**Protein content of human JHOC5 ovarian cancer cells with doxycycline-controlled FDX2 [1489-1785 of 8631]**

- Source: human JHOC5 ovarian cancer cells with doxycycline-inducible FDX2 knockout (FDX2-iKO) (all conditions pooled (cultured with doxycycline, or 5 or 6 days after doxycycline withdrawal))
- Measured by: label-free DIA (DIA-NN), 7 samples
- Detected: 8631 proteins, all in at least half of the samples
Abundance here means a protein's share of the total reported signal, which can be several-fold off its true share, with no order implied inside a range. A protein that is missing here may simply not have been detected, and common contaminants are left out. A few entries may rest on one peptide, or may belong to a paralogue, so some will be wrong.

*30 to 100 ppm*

| gene | name |
| --- | --- |
| ABCD3 | ATP-binding cassette sub-family D member 3 |
| ABI1 | Abl interactor 1 |
| ACADSB | Short/branched chain specific acyl-CoA dehydrogenase, mitochondrial |
| ACBD5 | Acyl-CoA-binding domain-containing protein 5 |
| ACIN1 | Apoptotic chromatin condensation inducer in the nucleus |
| ACTR1A | Alpha-centractin |
| ADAM10 | Disintegrin and metalloproteinase domain-containing protein 10 |
| ADH5 | Alcohol dehydrogenase class-3 |
| ADRM1 | Proteasomal ubiquitin receptor ADRM1 |
| AGK | Acylglycerol kinase, mitochondrial |
| AK1 | Adenylate kinase isoenzyme 1 |
| AK3 | GTP:AMP phosphotransferase AK3, mitochondrial |
| ALG5 | Dolichyl-phosphate beta-glucosyltransferase |
| AP1G1 | AP-1 complex subunit gamma-1 |
| AP1M1 | AP-1 complex subunit mu-1 |
| ARHGEF2 | Rho guanine nucleotide exchange factor 2 |
| ARL3 | ADP-ribosylation factor-like protein 3 |
| ASAP1 | Arf-GAP with SH3 domain, ANK repeat and PH domain-containing protein 1 |
| ATXN10 | Ataxin-10 |
| BAG2 | BAG family molecular chaperone regulator 2 |
| BCAT1 | Branched-chain-amino-acid aminotransferase, cytosolic |
| BCCIP | BRCA2 and CDKN1A-interacting protein |
| BLMH | Bleomycin hydrolase |
| BLVRA | Biliverdin reductase A |
| BOP1 | Ribosome biogenesis protein BOP1 |
| BZW2 | eIF5-mimic protein 1 |
| CALB2 | Calretinin |
| CALD1 | Caldesmon |
| CBFB | Core-binding factor subunit beta |
| CCAR1 | Cell division cycle and apoptosis regulator protein 1 |
| CCN1 | CCN family member 1 |
| CDC5L | Cell division cycle 5-like protein |
| CDK19 | Cyclin-dependent kinase 19 |
| CENPO | Centromere protein O |
| CHCHD6 | MICOS complex subunit MIC25 |
| CHD4 | Chromodomain-helicase-DNA-binding protein 4 |
| CHTOP | Chromatin target of PRMT1 protein |
| CIAPIN1 | Anamorsin |
| CKAP5 | Cytoskeleton-associated protein 5 |
| CLCC1 | Chloride channel CLIC-like protein 1 |
| CMAS | N-acylneuraminate cytidylyltransferase |
| CMTR2 | Cap-specific mRNA (nucleoside-2'-O-)-methyltransferase 2 |
| COA7 | Cytochrome c oxidase assembly factor 7 |
| COMT | Catechol O-methyltransferase |
| COPS2 | COP9 signalosome complex subunit 2 |
| COPS4 | COP9 signalosome complex subunit 4 |
| COPS6 | COP9 signalosome complex subunit 6 |
| COX6B1 | Cytochrome c oxidase subunit 6B1 |
| CPS1 | Carbamoyl-phosphate synthase [ammonia], mitochondrial |
| CSNK1A1 | Casein kinase I isoform alpha |
| CTPS2 | CTP synthase 2 |
| CTR9 | RNA polymerase-associated protein CTR9 homolog |
| CUL4A | Cullin-4A |
| CXADR | Coxsackievirus and adenovirus receptor |
| CYB5A | Cytochrome b5 |
| CYBA | Cytochrome b-245 light chain |
| CYP4F11 | Cytochrome P450 4F11 |
| CYP51A1 | Lanosterol 14-alpha demethylase |
| DCTN1 | Dynactin subunit 1 |
| DDX19B | ATP-dependent RNA helicase DDX19B |
| DDX23 | Probable ATP-dependent RNA helicase DDX23 |
| DHX16 | Pre-mRNA-splicing factor ATP-dependent RNA helicase DHX16 |
| DIAPH2 | Protein diaphanous homolog 2 |
| DLG1 | Disks large homolog 1 |
| DNAJB12 | DnaJ homolog subfamily B member 12 |
| DNM2 | Dynamin-2 |
| DPYSL3 | Dihydropyrimidinase-related protein 3 |
| DYNC1LI2 | Cytoplasmic dynein 1 light intermediate chain 2 |
| DYNLRB1 | Dynein light chain roadblock-type 1 |
| EIF2D | Eukaryotic translation initiation factor 2D |
| EIF4A2 | Eukaryotic initiation factor 4A-II |
| ELOVL1 | Very long chain fatty acid elongase 1 |
| ENSA | Alpha-endosulfine |
| ERAP2 | Endoplasmic reticulum aminopeptidase 2 |
| ERGIC1 | Endoplasmic reticulum-Golgi intermediate compartment protein 1 |
| FAM120A | Constitutive coactivator of PPAR-gamma-like protein 1 |
| FANCI | Fanconi anemia group I protein |
| FBXL18 | F-box/LRR-repeat protein 18 |
| FHL2 | Four and a half LIM domains protein 2 |
| FKBP9 | Peptidyl-prolyl cis-trans isomerase FKBP9 |
| FTH1 | Ferritin heavy chain |
| FUNDC2 | FUN14 domain-containing protein 2 |
| GAN | Gigaxonin |
| GCNT3 | Beta-1,3-galactosyl-O-glycosyl-glycoprotein beta-1,6-N-acetylglucosaminyltransferase 3 |
| GLOD4 | Glyoxalase domain-containing protein 4 |
| GNA11 | Guanine nucleotide-binding protein subunit alpha-11 |
| GNAS | Guanine nucleotide-binding protein G(s) subunit alpha isoforms XLas |
| GOLT1B | Vesicle transport protein GOT1B |
| GPKOW | G-patch domain and KOW motifs-containing protein |
| GPX1 | Glutathione peroxidase 1 |
| GRB2 | Growth factor receptor-bound protein 2 |
| GRN | Progranulin |
| GSDMD | Gasdermin-D |
| GSTK1 | Glutathione S-transferase kappa 1 |
| GUK1 | Guanylate kinase |
| GULP1 | PTB domain-containing engulfment adapter protein 1 |
| HACD3 | Very-long-chain (3R)-3-hydroxyacyl-CoA dehydratase 3 |
| HARS1 | Histidine--tRNA ligase, cytoplasmic |
| HINT1 | Adenosine 5'-monophosphoramidase HINT1 |
| HSD17B7 | 3-keto-steroid reductase/17-beta-hydroxysteroid dehydrogenase 7 |
| HSDL2 | Hydroxysteroid dehydrogenase-like protein 2 |
| HSPA4L | Heat shock 70 kDa protein 4L |
| HTATSF1 | 17S U2 SnRNP complex component HTATSF1 |
| IDH3A | Isocitrate dehydrogenase [NAD] subunit alpha, mitochondrial |
| IGF1R | Insulin-like growth factor 1 receptor |
| IGF2BP3 | Insulin-like growth factor 2 mRNA-binding protein 3 |
| IPO4 | Importin-4 |
| IPO9 | Importin-9 |
| IST1 | IST1 homolog |
| ITGA2 | Integrin alpha-2 |
| ITPR3 | Inositol 1,4,5-trisphosphate-gated calcium channel ITPR3 |
| KIAA1671 | Uncharacterized protein KIAA1671 |
| KIF2C | Kinesin-like protein KIF2C |
| KRAS | GTPase KRas |
| KRR1 | KRR1 small subunit processome component homolog |
| LARP4 | La-related protein 4 |
| LIG4 | DNA ligase 4 |
| LIN7C | Protein lin-7 homolog C |
| LMF2 | Lipase maturation factor 2 |
| LMNB2 | Lamin-B2 |
| LPP | Lipoma-preferred partner |
| LRRC40 | Leucine-rich repeat-containing protein 40 |
| LSM8 | U6 snRNA-associated Sm-like protein LSm8 |
| LYAR | Cell growth-regulating nucleolar protein |
| MAP1LC3B2/MAP1LC3B | Microtubule-associated protein 1 light chain 3 beta 2 |
| MAPK1 | Mitogen-activated protein kinase 1 |
| MBNL2 | Muscleblind-like protein 2 |
| MBTD1 | MBT domain-containing protein 1 |
| MED14 | Mediator of RNA polymerase II transcription subunit 14 |
| MESD | LRP chaperone MESD |
| MGME1 | Mitochondrial genome maintenance exonuclease 1 |
| MIX23 | Protein MIX23 |
| MOB4 | MOB-like protein phocein |
| MORC2 | ATPase MORC2 |
| MRPL1 | Large ribosomal subunit protein uL1m |
| MRPL10 | Large ribosomal subunit protein uL10m |
| MRPL15 | Large ribosomal subunit protein uL15m |
| MRPL16 | Large ribosomal subunit protein uL16m |
| MRPL18 | Large ribosomal subunit protein uL18m |
| MRPL19 | Large ribosomal subunit protein bL19m |
| MRPL20 | Large ribosomal subunit protein bL20m |
| MRPL27 | Large ribosomal subunit protein bL27m |
| MRPL3 | Large ribosomal subunit protein uL3m |
| MRPL39 | Large ribosomal subunit protein mL39 |
| MRPL4 | Large ribosomal subunit protein uL4m |
| MRPL40 | Large ribosomal subunit protein mL40 |
| MRPL41 | Large ribosomal subunit protein mL41 |
| MRPL46 | Large ribosomal subunit protein mL46 |
| MRPL49 | Large ribosomal subunit protein mL49 |
| MRPL53 | Large ribosomal subunit protein mL53 |
| MRPS35 | Small ribosomal subunit protein mS35 |
| MSH6 | DNA mismatch repair protein Msh6 |
| MTHFD1L | Monofunctional C1-tetrahydrofolate synthase, mitochondrial |
| MYG1 | MYG1 exonuclease |
| MYH10 | Myosin-10 |
| MYO6 | Unconventional myosin-VI |
| NAA10 | N-alpha-acetyltransferase 10 |
| NAP1L4 | Nucleosome assembly protein 1-like 4 |
| NAXE | NAD(P)H-hydrate epimerase |
| NCBP2 | Nuclear cap-binding protein subunit 2 |
| NCKAP1 | Nck-associated protein 1 |
| NDUFA9 | NADH dehydrogenase [ubiquinone] 1 alpha subcomplex subunit 9, mitochondrial |
| NDUFB3 | NADH dehydrogenase [ubiquinone] 1 beta subcomplex subunit 3 |
| NDUFB4 | NADH dehydrogenase [ubiquinone] 1 beta subcomplex subunit 4 |
| NDUFB5 | NADH dehydrogenase [ubiquinone] 1 beta subcomplex subunit 5, mitochondrial |
| NDUFB9 | NADH dehydrogenase [ubiquinone] 1 beta subcomplex subunit 9 |
| NDUFS7 | NADH dehydrogenase [ubiquinone] iron-sulfur protein 7, mitochondrial |
| NFKB2 | Nuclear factor NF-kappa-B p100 subunit |
| NGLY1 | Peptide-N(4)-(N-acetyl-beta-glucosaminyl)asparagine amidase |
| NIT2 | Omega-amidase NIT2 |
| NME2P1 | Putative nucleoside diphosphate kinase |
| NOP10 | H/ACA ribonucleoprotein complex subunit 3 |
| NOP14 | Nucleolar protein 14 |
| NOP53 | Ribosome biogenesis protein NOP53 |
| NOSIP | Nitric oxide synthase-interacting protein |
| NOTCH2 | Neurogenic locus notch homolog protein 2 |
| NPC2 | NPC intracellular cholesterol transporter 2 |
| NQO1 | NAD(P)H dehydrogenase [quinone] 1 |
| NRDC | Nardilysin |
| NSA2 | Ribosome biogenesis protein NSA2 homolog |
| NT5E | 5'-nucleotidase |
| NUFIP2 | FMR1-interacting protein NUFIP2 |
| NUP107 | Nuclear pore complex protein Nup107 |
| NUP155 | Nuclear pore complex protein Nup155 |
| NUP205 | Nuclear pore complex protein Nup205 |
| NUP62 | Nuclear pore glycoprotein p62 |
| OSBPL10 | Oxysterol-binding protein-related protein 10 |
| OSBPL8 | Oxysterol-binding protein-related protein 8 |
| PAK1IP1 | p21-activated protein kinase-interacting protein 1 |
| PAPSS2 | Bifunctional 3'-phosphoadenosine 5'-phosphosulfate synthase 2 |
| PBRM1 | Protein polybromo-1 |
| PCMT1 | Protein-L-isoaspartate(D-aspartate) O-methyltransferase |
| PDIA5 | Protein disulfide-isomerase A5 |
| PES1 | Pescadillo homolog |
| PFAS | Phosphoribosylformylglycinamidine synthase |
| PFDN4 | Prefoldin subunit 4 |
| PHF6 | PHD finger protein 6 |
| PHKB | Phosphorylase b kinase regulatory subunit beta |
| PI4K2A | Phosphatidylinositol 4-kinase type 2-alpha |
| PLD3 | 5'-3' exonuclease PLD3 |
| PLEKHG3 | Pleckstrin homology domain-containing family G member 3 |
| PLEKHM2 | Pleckstrin homology domain-containing family M member 2 |
| PNPT1 | Polyribonucleotide nucleotidyltransferase 1, mitochondrial |
| POLR1G | DNA-directed RNA polymerase I subunit RPA34 |
| POLR2E | DNA-directed RNA polymerases I, II, and III subunit RPABC1 |
| PON2 | Serum paraoxonase/arylesterase 2 |
| PORCN | Protein-serine O-palmitoleoyltransferase porcupine |
| PPFIBP1 | Liprin-beta-1 |
| PPIE | Peptidyl-prolyl cis-trans isomerase E |
| PPIH | Peptidyl-prolyl cis-trans isomerase H |
| PPP2R2A | Serine/threonine-protein phosphatase 2A 55 kDa regulatory subunit B alpha isoform |
| PRKAG2 | 5'-AMP-activated protein kinase subunit gamma-2 |
| PRPF31 | U4/U6 small nuclear ribonucleoprotein Prp31 |
| PRPF40A | Pre-mRNA-processing factor 40 homolog A |
| PRRC2C | Protein PRRC2C |
| PSIP1 | PC4 and SFRS1-interacting protein |
| PSMB4 | Proteasome subunit beta type-4 |
| PSMB8 | Proteasome subunit beta type-8 |
| PSMD8 | 26S proteasome non-ATPase regulatory subunit 8 |
| PSMF1 | Proteasome inhibitor PI31 subunit |
| PTP4A2 | Protein tyrosine phosphatase type IVA 2 |
| PURA | Transcriptional activator protein Pur-alpha |
| RAB3GAP1 | Rab3 GTPase-activating protein catalytic subunit |
| RAB5B | Ras-related protein Rab-5B |
| RBM22 | Pre-mRNA-splicing factor RBM22 |
| RBMS2 | RNA-binding motif, single-stranded-interacting protein 2 |
| RBPMS | RNA-binding protein with multiple splicing |
| RDH11 | Retinol dehydrogenase 11 |
| RFC4 | Replication factor C subunit 4 |
| RFT1 | Man(5)GlcNAc(2)-PP-dolichol translocation protein RFT1 |
| RHOF | Rho-related GTP-binding protein RhoF |
| RMC1 | Regulator of MON1-CCZ1 complex |
| RO60 | RNA-binding protein RO60 |
| RPA2 | Replication protein A 32 kDa subunit |
| RPL34 | Large ribosomal subunit protein eL34 |
| RTCA | RNA 3'-terminal phosphate cyclase |
| SAP30 | Histone deacetylase complex subunit SAP30 |
| SAP30BP | SAP30-binding protein |
| SCEL | Sciellin |
| SCFD1 | Sec1 family domain-containing protein 1 |
| SDHA | Succinate dehydrogenase [ubiquinone] flavoprotein subunit, mitochondrial |
| SDHB | Succinate dehydrogenase [ubiquinone] iron-sulfur subunit, mitochondrial |
| SEC13 | Protein SEC13 homolog |
| SEC62 | Translocation protein SEC62 |
| SERPINB6 | Serpin B6 |
| SERPINE2 | Glia-derived nexin |
| SGPL1 | Sphingosine-1-phosphate lyase 1 |
| SIRPA | Tyrosine-protein phosphatase non-receptor type substrate 1 |
| SLC20A1 | Sodium-dependent phosphate transporter 1 |
| SLC25A22 | Mitochondrial glutamate carrier 1 |
| SLC27A4 | Long-chain fatty acid transport protein 4 |
| SLFN5 | Schlafen family member 5 |
| SMARCA5 | SWI/SNF-related matrix-associated actin-dependent regulator of chromatin subfamily A member 5 |
| SMC3 | Structural maintenance of chromosomes protein 3 |
| SNRPB2 | U2 small nuclear ribonucleoprotein B'' |
| SP140L | Nuclear body protein SP140-like protein |
| SRP14 | Signal recognition particle 14 kDa protein |
| SRPRA | Signal recognition particle receptor subunit alpha |
| STK26 | Serine/threonine-protein kinase 26 |
| SUCLA2 | Succinate--CoA ligase [ADP-forming] subunit beta, mitochondrial |
| SUGT1 | Protein SGT1 homolog |
| SUPV3L1 | ATP-dependent RNA helicase SUPV3L1, mitochondrial |
| SYAP1 | Synapse-associated protein 1 |
| SYNE1 | Nesprin-1 |
| TACSTD2 | Tumor-associated calcium signal transducer 2 |
| TBCB | Tubulin-folding cofactor B |
| TBCE | Tubulin-specific chaperone E |
| TBL3 | Transducin beta-like protein 3 |
| TCERG1 | Transcription elongation regulator 1 |
| TCN2 | Transcobalamin-2 |
| THOC2 | THO complex subunit 2 |
| TJP2 | Tight junction protein 2 |
| TLN2 | Talin-2 |
| TMEM38B | Trimeric intracellular cation channel type B |
| TMEM70 | Transmembrane protein 70, mitochondrial |
| TMOD3 | Tropomodulin-3 |
| TNIK | TRAF2 and NCK-interacting protein kinase |
| TOR1A | Torsin-1A |
| TPP2 | Tripeptidyl-peptidase 2 |
| TRMT10C | tRNA methyltransferase 10 homolog C |
| TTYH3 | Protein tweety homolog 3 |
| UBA6 | Ubiquitin-like modifier-activating enzyme 6 |
| UBAP2L | Ubiquitin-associated protein 2-like |
| UBTF | Nucleolar transcription factor 1 |
| UBXN4 | UBX domain-containing protein 4 |
| USP39 | Ubiquitin carboxyl-terminal hydrolase 39 |
| USP7 | Ubiquitin carboxyl-terminal hydrolase 7 |
| VAC14 | Protein VAC14 homolog |
| VPS29 | Vacuolar protein sorting-associated protein 29 |
| WASF2 | Actin-binding protein WASF2 |
| WDR5 | WD repeat-containing protein 5 |
| YJU2 | Splicing factor YJU2 |
| ZCCHC8 | Zinc finger CCHC domain-containing protein 8 |
| ZMPSTE24 | CAAX prenyl protease 1 homolog |
| ZNF185 | Zinc finger protein 185 |
| ZNF516 | Zinc finger protein 516 |
| ZRANB2 | Zinc finger Ran-binding domain-containing protein 2 |